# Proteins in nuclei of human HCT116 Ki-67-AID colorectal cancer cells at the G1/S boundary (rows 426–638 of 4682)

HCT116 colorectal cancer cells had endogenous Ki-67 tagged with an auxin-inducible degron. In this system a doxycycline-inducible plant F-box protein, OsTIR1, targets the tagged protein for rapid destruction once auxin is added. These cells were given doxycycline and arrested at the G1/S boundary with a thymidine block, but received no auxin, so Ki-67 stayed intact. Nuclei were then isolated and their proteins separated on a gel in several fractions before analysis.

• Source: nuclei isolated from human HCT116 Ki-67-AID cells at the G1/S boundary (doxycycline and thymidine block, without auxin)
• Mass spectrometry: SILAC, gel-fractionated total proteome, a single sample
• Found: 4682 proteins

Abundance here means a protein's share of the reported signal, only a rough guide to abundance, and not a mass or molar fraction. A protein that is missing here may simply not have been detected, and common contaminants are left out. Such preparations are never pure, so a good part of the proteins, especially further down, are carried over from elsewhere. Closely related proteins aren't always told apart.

426. BMS1 (Ribosome biogenesis protein BMS1 homolog) [Q14692]; 0.04%
427. NUP85 (Nuclear pore complex protein Nup85) [Q9BW27]; 0.04%
428. CTSD (Cathepsin D) [P07339]; 0.039%
429. NUCB1 (Nucleobindin-1) [Q02818]; 0.039%
430. GNL3 (Guanine nucleotide-binding protein-like 3) [Q9BVP2]; 0.039%
431. CCT5 (T-complex protein 1 subunit epsilon) [P48643]; 0.039%
432. EPHA2 (Ephrin type-A receptor 2) [P29317]; 0.039%
433. AHCTF1 (Protein ELYS) [Q8WYP5]; 0.039%
434. ALDH3A2 (Aldehyde dehydrogenase family 3 member A2) [P51648]; 0.039%
435. PUM3 (Pumilio homolog 3) [Q15397]; 0.039%
436. ARL6IP5 (PRA1 family protein 3) [O75915]; 0.039%
437. LDHA (L-lactate dehydrogenase A chain) [P00338]; 0.039%
438. FSCN1 (Fascin) [Q16658]; 0.039%
439. EIF5A/EIF5AL1 (Eukaryotic translation initiation factor 5A-1) [P63241]; 0.039%
440. EPPK1 (Epiplakin) [P58107]; 0.039%
441. EEF1D (Elongation factor 1-delta) [P29692]; 0.039%
442. PSMD4 (26S proteasome non-ATPase regulatory subunit 4) [P55036]; 0.038%
443. PDHA1 (Pyruvate dehydrogenase E1 component subunit alpha, somatic form, mitochondrial) [P08559]; 0.038%
444. ALDH1B1 (Aldehyde dehydrogenase X, mitochondrial) [P30837]; 0.038%
445. HSD17B12 (Very-long-chain 3-oxoacyl-CoA reductase) [Q53GQ0]; 0.038%
446. MTHFD1L (Monofunctional C1-tetrahydrofolate synthase, mitochondrial) [Q6UB35]; 0.038%
447. CALM3/CALM2/CALM1 (Calmodulin-3) [P0DP25]; 0.038%
448. CCDC47 (PAT complex subunit CCDC47) [Q96A33]; 0.038%
449. NCBP1 (Nuclear cap-binding protein subunit 1) [Q09161]; 0.038%
450. HLA-B (HLA class I histocompatibility antigen, B alpha chain) [P01889]; 0.038%
451. FARSB (Phenylalanine--tRNA ligase beta subunit) [Q9NSD9]; 0.038%
452. ERP29 (Endoplasmic reticulum resident protein 29) [P30040]; 0.038%
453. RALY (RNA-binding protein Raly) [Q9UKM9]; 0.037%
454. GSTK1 (Glutathione S-transferase kappa 1) [Q9Y2Q3]; 0.037%
455. RPS24 (Small ribosomal subunit protein eS24) [P62847]; 0.037%
456. MYL12A/MYL12B (Myosin regulatory light chain 12A) [P19105]; 0.037%
457. ACTN1 (Alpha-actinin-1) [P12814]; 0.037%
458. BCL2L2/PABPN1 (Bcl-2-like protein 2) [Q92843]; 0.037%
459. COMT (Catechol O-methyltransferase) [P21964]; 0.037%
460. DDX1 (ATP-dependent RNA helicase DDX1) [Q92499]; 0.037%
461. RBM3 (RNA-binding protein 3) [P98179]; 0.037%
462. HDAC1 (Histone deacetylase 1) [Q13547]; 0.036%
463. PTK7 (Inactive tyrosine-protein kinase 7) [Q13308]; 0.036%
464. RAVER1 (Ribonucleoprotein PTB-binding 1) [Q8IY67]; 0.036%
465. G3BP1 (Ras GTPase-activating protein-binding protein 1) [Q13283]; 0.036%
466. CDC5L (Cell division cycle 5-like protein) [Q99459]; 0.036%
467. CSTF1 (Cleavage stimulation factor subunit 1) [Q05048]; 0.036%
468. RPS16 (Small ribosomal subunit protein uS9) [P62249]; 0.036%
469. AAAS (Aladin) [Q9NRG9]; 0.036%
470. MYO1B (Unconventional myosin-Ib) [O43795]; 0.036%
471. LIMA1 (LIM domain and actin-binding protein 1) [Q9UHB6]; 0.036%
472. ACO2 (Aconitate hydratase, mitochondrial) [Q99798]; 0.035%
473. ACTA1/ACTC1/ACTG2/… (Actin, alpha skeletal muscle) [P68133]; 0.035%
474. TRA2B (Transformer-2 protein homolog beta) [P62995]; 0.035%
475. GNAI2 (Guanine nucleotide-binding protein G(i) subunit alpha-2) [P04899]; 0.035%
476. IDH2 (Isocitrate dehydrogenase [NADP], mitochondrial) [P48735]; 0.035%
477. SLC25A1 (Tricarboxylate transport protein, mitochondrial) [P53007]; 0.035%
478. NDUFS8 (NADH dehydrogenase [ubiquinone] iron-sulfur protein 8, mitochondrial) [O00217]; 0.035%
479. MBOAT7 (Membrane-bound acylglycerophosphatidylinositol O-acyltransferase MBOAT7) [Q96N66]; 0.035%
480. MRPL19 (Large ribosomal subunit protein bL19m) [P49406]; 0.035%
481. CDCP1 (CUB domain-containing protein 1) [Q9H5V8]; 0.035%
482. YARS2 (Tyrosine--tRNA ligase, mitochondrial) [Q9Y2Z4]; 0.035%
483. MTA2 (Metastasis-associated protein MTA2) [O94776]; 0.035%
484. NOL11 (Nucleolar protein 11) [Q9H8H0]; 0.034%
485. INTS1 (Integrator complex subunit 1) [Q8N201]; 0.034%
486. AGPS (Alkyldihydroxyacetonephosphate synthase, peroxisomal) [O00116]; 0.034%
487. MTHFD2 (Bifunctional methylenetetrahydrofolate dehydrogenase/cyclohydrolase, mitochondrial) [P13995]; 0.034%
488. DNAJC3 (DnaJ homolog subfamily C member 3) [Q13217]; 0.034%
489. RPL13A (Large ribosomal subunit protein uL13) [P40429]; 0.034%
490. NIP7 (60S ribosome subunit biogenesis protein NIP7 homolog) [Q9Y221]; 0.034%
491. ACAT1 (Acetyl-CoA acetyltransferase, mitochondrial) [P24752]; 0.034%
492. CAVIN1 (Caveolae-associated protein 1) [Q6NZI2]; 0.034%
493. SRSF7 (Serine/arginine-rich splicing factor 7) [Q16629]; 0.034%
494. RDH11 (Retinol dehydrogenase 11) [Q8TC12]; 0.034%
495. URB1 (Nucleolar pre-ribosomal-associated protein 1) [O60287]; 0.034%
496. TRIM28 (Transcription intermediary factor 1-beta) [Q13263]; 0.034%
497. IDH3B (Isocitrate dehydrogenase [NAD] subunit beta, mitochondrial) [O43837]; 0.034%
498. TECR (Very-long-chain enoyl-CoA reductase) [Q9NZ01]; 0.034%
499. NSF (Vesicle-fusing ATPase) [P46459]; 0.034%
500. AIFM1 (Apoptosis-inducing factor 1, mitochondrial) [O95831]; 0.033%
501. HDLBP (Vigilin) [Q00341]; 0.033%
502. MGST3 (Glutathione S-transferase 3, mitochondrial) [O14880]; 0.033%
503. TOR1AIP1 (Torsin-1A-interacting protein 1) [Q5JTV8]; 0.033%
504. ERO1A (ERO1-like protein alpha) [Q96HE7]; 0.033%
505. RPS18 (Small ribosomal subunit protein uS13) [P62269]; 0.033%
506. RPLP1 (Large ribosomal subunit protein P1) [P05386]; 0.033%
507. SOD2 (Superoxide dismutase [Mn], mitochondrial) [P04179]; 0.033%
508. GOLGB1 (Golgin subfamily B member 1) [Q14789]; 0.033%
509. NIPSNAP1 (Protein NipSnap homolog 1) [Q9BPW8]; 0.033%
510. BYSL (Bystin) [Q13895]; 0.033%
511. SEC22B (Vesicle-trafficking protein SEC22b) [O75396]; 0.033%
512. RFC5 (Replication factor C subunit 5) [P40937]; 0.032%
513. PHIP (PH-interacting protein) [Q8WWQ0]; 0.032%
514. SRPRB (Signal recognition particle receptor subunit beta) [Q9Y5M8]; 0.032%
515. SEC61A1 (Protein transport protein Sec61 subunit alpha isoform 1) [P61619]; 0.032%
516. WDR46 (WD repeat-containing protein 46) [O15213]; 0.032%
517. NUP62 (Nuclear pore glycoprotein p62) [P37198]; 0.032%
518. AP2M1 (AP-2 complex subunit mu) [Q96CW1]; 0.032%
519. AP2B1 (AP-2 complex subunit beta) [P63010]; 0.032%
520. ATP5MF (ATP synthase F(0) complex subunit f, mitochondrial) [P56134]; 0.032%
521. CALR (Calreticulin) [P27797]; 0.032%
522. GTPBP4 (GTP-binding protein 4) [Q9BZE4]; 0.032%
523. PROCR (Endothelial protein C receptor) [Q9UNN8]; 0.032%
524. EIF2S1 (Eukaryotic translation initiation factor 2 subunit 1) [P05198]; 0.032%
525. DNMT1 (DNA (cytosine-5)-methyltransferase 1) [P26358]; 0.032%
526. SF3A3 (Splicing factor 3A subunit 3) [Q12874]; 0.032%
527. DNM2 (Dynamin-2) [P50570]; 0.031%
528. CPT1A (Carnitine O-palmitoyltransferase 1, liver isoform) [P50416]; 0.031%
529. RPS23 (Small ribosomal subunit protein uS12) [P62266]; 0.031%
530. DDX47 (Probable ATP-dependent RNA helicase DDX47) [Q9H0S4]; 0.031%
531. CCT4 (T-complex protein 1 subunit delta) [P50991]; 0.031%
532. HPCAL1 (Hippocalcin-like protein 1) [P37235]; 0.031%
533. OPA1 (Dynamin-like GTPase OPA1, mitochondrial) [O60313]; 0.031%
534. FUBP3 (Far upstream element-binding protein 3) [Q96I24]; 0.031%
535. RRP9 (U3 small nucleolar RNA-interacting protein 2) [O43818]; 0.031%
536. AK4 (Adenylate kinase 4, mitochondrial) [P27144]; 0.031%
537. FDXR (NADPH:adrenodoxin oxidoreductase, mitochondrial) [P22570]; 0.031%
538. RPS6 (Small ribosomal subunit protein eS6) [P62753]; 0.031%
539. UTP6 (U3 small nucleolar RNA-associated protein 6 homolog) [Q9NYH9]; 0.03%
540. EVPL (Envoplakin) [Q92817]; 0.03%
541. CHP1 (Calcineurin B homologous protein 1) [Q99653]; 0.03%
542. EPHX1 (Epoxide hydrolase 1) [P07099]; 0.03%
543. VWA8 (von Willebrand factor A domain-containing protein 8) [A3KMH1]; 0.03%
544. IGF2R (Cation-independent mannose-6-phosphate receptor) [P11717]; 0.03%
545. U2AF1 (Splicing factor U2AF 35 kDa subunit) [Q01081]; 0.03%
546. DDX56 (Probable ATP-dependent RNA helicase DDX56) [Q9NY93]; 0.03%
547. VPS35 (Vacuolar protein sorting-associated protein 35) [Q96QK1]; 0.03%
548. ACOX1 (Peroxisomal acyl-coenzyme A oxidase 1) [Q15067]; 0.03%
549. MVP (Major vault protein) [Q14764]; 0.03%
550. RAB5C (Ras-related protein Rab-5C) [P51148]; 0.03%
551. PLIN3 (Perilipin-3) [O60664]; 0.029%
552. PELP1 (Proline-, glutamic acid- and leucine-rich protein 1) [Q8IZL8]; 0.029%
553. PA2G4 (Proliferation-associated protein 2G4) [Q9UQ80]; 0.029%
554. TMCO1 (Calcium load-activated calcium channel) [Q9UM00]; 0.029%
555. ORC2 (Origin recognition complex subunit 2) [Q13416]; 0.029%
556. TMEM214 (Transmembrane protein 214) [Q6NUQ4]; 0.029%
557. LRWD1 (Leucine-rich repeat and WD repeat-containing protein 1) [Q9UFC0]; 0.029%
558. POLRMT (DNA-directed RNA polymerase, mitochondrial) [O00411]; 0.029%
559. KDELR1 (ER lumen protein-retaining receptor 1) [P24390]; 0.029%
560. TCP1 (T-complex protein 1 subunit alpha) [P17987]; 0.029%
561. HIBCH (3-hydroxyisobutyryl-CoA hydrolase, mitochondrial) [Q6NVY1]; 0.029%
562. COPA (Coatomer subunit alpha) [P53621]; 0.029%
563. SLC2A1 (Solute carrier family 2, facilitated glucose transporter member 1) [P11166]; 0.029%
564. SPCS2 (Signal peptidase complex subunit 2) [Q15005]; 0.029%
565. GPI (Glucose-6-phosphate isomerase) [P06744]; 0.029%
566. RPL8 (Large ribosomal subunit protein uL2) [P62917]; 0.029%
567. PTRH2 (Peptidyl-tRNA hydrolase 2, mitochondrial) [Q9Y3E5]; 0.029%
568. VDAC3 (Non-selective voltage-gated ion channel VDAC3) [Q9Y277]; 0.029%
569. CAPZA1 (F-actin-capping protein subunit alpha-1) [P52907]; 0.029%
570. ARPC4 (Actin-related protein 2/3 complex subunit 4) [P59998]; 0.029%
571. TIMM44 (Mitochondrial import inner membrane translocase subunit TIM44) [O43615]; 0.029%
572. RPS25 (Small ribosomal subunit protein eS25) [P62851]; 0.029%
573. TIAL1 (Nucleolysin TIAR) [Q01085]; 0.028%
574. LMAN1 (Protein ERGIC-53) [P49257]; 0.028%
575. FKBP2 (Peptidyl-prolyl cis-trans isomerase FKBP2) [P26885]; 0.028%
576. DHCR24 (Delta(24)-sterol reductase) [Q15392]; 0.028%
577. SRSF9 (Serine/arginine-rich splicing factor 9) [Q13242]; 0.028%
578. NSDHL (Sterol-4-alpha-carboxylate 3-dehydrogenase, decarboxylating) [Q15738]; 0.028%
579. MRTO4 (mRNA turnover protein 4 homolog) [Q9UKD2]; 0.028%
580. SNRPD1 (Small nuclear ribonucleoprotein Sm D1) [P62314]; 0.028%
581. EIF3A (Eukaryotic translation initiation factor 3 subunit A) [Q14152]; 0.028%
582. TCOF1 (Treacle protein) [Q13428]; 0.028%
583. RPS28 (Small ribosomal subunit protein eS28) [P62857]; 0.028%
584. DDX39A (ATP-dependent RNA helicase DDX39A) [O00148]; 0.028%
585. GRPEL1 (GrpE protein homolog 1, mitochondrial) [Q9HAV7]; 0.028%
586. RPL11 (Large ribosomal subunit protein uL5) [P62913]; 0.028%
587. U2AF2 (Splicing factor U2AF 65 kDa subunit) [P26368]; 0.028%
588. RPL26 (Large ribosomal subunit protein uL24) [P61254]; 0.028%
589. RPS2 (Small ribosomal subunit protein uS5) [P15880]; 0.028%
590. DDX54 (ATP-dependent RNA helicase DDX54) [Q8TDD1]; 0.028%
591. TPI1 (Triosephosphate isomerase) [P60174]; 0.028%
592. PPP1CB (Serine/threonine-protein phosphatase PP1-beta catalytic subunit) [P62140]; 0.028%
593. MRPL17 (Large ribosomal subunit protein bL17m) [Q9NRX2]; 0.028%
594. DSG2 (Desmoglein-2) [Q14126]; 0.028%
595. OCIAD2 (OCIA domain-containing protein 2) [Q56VL3]; 0.027%
596. EHD1 (EH domain-containing protein 1) [Q9H4M9]; 0.027%
597. DLST (Dihydrolipoyllysine-residue succinyltransferase component of 2-oxoglutarate dehydrogenase complex, mitochondrial) [P36957]; 0.027%
598. RPL18A (Large ribosomal subunit protein eL20) [Q02543]; 0.027%
599. PYCR2 (Pyrroline-5-carboxylate reductase 2) [Q96C36]; 0.027%
600. UTP18 (U3 small nucleolar RNA-associated protein 18 homolog) [Q9Y5J1]; 0.027%
601. SF1 (Splicing factor 1) [Q15637]; 0.027%
602. ACAD9 (Complex I assembly factor ACAD9, mitochondrial) [Q9H845]; 0.027%
603. DDX27 (Probable ATP-dependent RNA helicase DDX27) [Q96GQ7]; 0.027%
604. LBR (Delta(14)-sterol reductase LBR) [Q14739]; 0.027%
605. NUP107 (Nuclear pore complex protein Nup107) [P57740]; 0.027%
606. RPS11 (Small ribosomal subunit protein uS17) [P62280]; 0.027%
607. CKMT1A (Creatine kinase U-type, mitochondrial) [P12532]; 0.027%
608. MRPL50 (Large ribosomal subunit protein mL50) [Q8N5N7]; 0.027%
609. RPF2 (Ribosome production factor 2 homolog) [Q9H7B2]; 0.027%
610. TRA2A (Transformer-2 protein homolog alpha) [Q13595]; 0.027%
611. URB2 (Unhealthy ribosome biogenesis protein 2 homolog) [Q14146]; 0.027%
612. SCRIB (Protein scribble homolog) [Q14160]; 0.027%
613. THOC2 (THO complex subunit 2) [Q8NI27]; 0.027%
614. USP7 (Ubiquitin carboxyl-terminal hydrolase 7) [Q93009]; 0.027%
615. MTHFD1 (C-1-tetrahydrofolate synthase, cytoplasmic) [P11586]; 0.027%
616. MAOB (Amine oxidase [flavin-containing] B) [P27338]; 0.026%
617. HM13 (Signal peptide peptidase) [Q8TCT9]; 0.026%
618. LSS (Lanosterol synthase) [P48449]; 0.026%
619. MRPL4 (Large ribosomal subunit protein uL4m) [Q9BYD3]; 0.026%
620. PPP2CB (Serine/threonine-protein phosphatase 2A catalytic subunit beta isoform) [P62714]; 0.026%
621. GARS1 (Glycine--tRNA ligase) [P41250]; 0.026%
622. OXCT1 (Succinyl-CoA:3-ketoacid coenzyme A transferase 1, mitochondrial) [P55809]; 0.026%
623. HSD17B11 (Estradiol 17-beta-dehydrogenase 11) [Q8NBQ5]; 0.026%
624. CCAR2 (Cell cycle and apoptosis regulator protein 2) [Q8N163]; 0.026%
625. MPHOSPH10 (U3 small nucleolar ribonucleoprotein protein MPP10) [O00566]; 0.026%
626. NXF1 (Nuclear RNA export factor 1) [Q9UBU9]; 0.026%
627. NDUFB10 (NADH dehydrogenase [ubiquinone] 1 beta subcomplex subunit 10) [O96000]; 0.026%
628. IDH3G (Isocitrate dehydrogenase [NAD] subunit gamma, mitochondrial) [P51553]; 0.026%
629. AATF (Protein AATF) [Q9NY61]; 0.026%
630. ATP1B3 (Sodium/potassium-transporting ATPase subunit beta-3) [P54709]; 0.026%
631. PCNA (Proliferating cell nuclear antigen) [P12004]; 0.026%
632. ESYT2 (Extended synaptotagmin-2) [A0FGR8]; 0.026%
633. MRPS23 (Small ribosomal subunit protein mS23) [Q9Y3D9]; 0.026%
634. PDZD8 (PDZ domain-containing protein 8) [Q8NEN9]; 0.026%
635. SNRPD2 (Small nuclear ribonucleoprotein Sm D2) [P62316]; 0.026%
636. HIBADH (3-hydroxyisobutyrate dehydrogenase, mitochondrial) [P31937]; 0.026%
637. ATL3 (Atlastin-3) [Q6DD88]; 0.026%
638. SNRPG/SNRPGP15 (Small nuclear ribonucleoprotein G) [P62308]; 0.025%